## Targeted amine and nucleoside metabolites in plasma from healthy human adults (HILIC positive mode)

Blood plasma was collected from healthy adults who served as age- and sex-matched controls in a hospital cohort studying rheumatoid arthritis. Metabolites were extracted with cold methanol and measured with a targeted triple-quadrupole method after hydrophilic-interaction chromatography in positive ion mode, which favours amino acids, amines and nucleosides.

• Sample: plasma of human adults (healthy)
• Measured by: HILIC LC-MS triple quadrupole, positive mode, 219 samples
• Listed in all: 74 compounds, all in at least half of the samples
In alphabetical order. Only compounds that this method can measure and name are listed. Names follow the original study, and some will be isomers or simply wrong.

• 1-Methyladenosine
• 1-Methylguanosine
• 1-Methylnicotinamide
• 3-Acetamidopropanal
• 3-Aminoisobutyric acid
• 3-Methylhistidine
• 4-Acetamidobutanoic acid
• 5-Aminolevulinic acid
• 5-Aminopentanoic acid
• 5-Oxoproline
• 6-Methyladenosine | found in 197 of 219
• Adenosine | found in 196 of 219
• Alanine
• alpha-Tocopherol
• Arginine
• Asparagine
• Betaine
• Bilirubin
• Cadaverine
• Carnitine
• Carnosine | found in 199 of 219
• Choline
• Creatine
• Creatinine
• Cysteamine | found in 197 of 219
• Cysteine | found in 172 of 219
• Cystine
• Cytidine
• Cytosine | found in 158 of 219
• Dimethylglycine
• Epinephrine
• gamma-Butyrobetaine
• Glucosamine | found in 199 of 219
• Glutamic acid
• Glutamine
• Glycine
• Histidine
• Homocysteine
• Homoserine
• Hydroxyproline
• Indole | found in 150 of 219
• Indole-3-acetic acid
• Indole-3-pyruvic acid | found in 132 of 219
• Indolelactic acid
• Inosine
• Isoleucine
• Kynurenine
• Leucine
• Lysine
• Melatonin | found in 177 of 219
• Methionine
• N-Acetylputrescine
• N8-Acetylspermidine
• Nicotinamide
• Normetanephrine | found in 118 of 219
• O-Acetylcarnitine
• Ornithine
• Phenylalanine
• Pipecolic acid
• Proline
• S-Adenosylmethionine | found in 176 of 219
• Sarcosine
• Serine
• Serotonin
• Spermidine | found in 142 of 219
• Taurine
• Threonine
• Trimethylamine
• Tryptamine | found in 178 of 219
• Tryptophan
• Tyrosine
• Uridine
• Valine
• Xanthurenic acid

This is a fixed, predefined panel, so it lists what the method targets rather than everything in plasma. It covers most of the proteinogenic amino acids together with tryptophan catabolites such as kynurenine, indole-3-acetic acid and xanthurenic acid, methyl-donor metabolites including betaine, dimethylglycine, sarcosine and S-adenosylmethionine, and polyamines. Several entries, such as trimethylamine, indole and indole-3-acetic acid, can come largely from gut microbes or diet.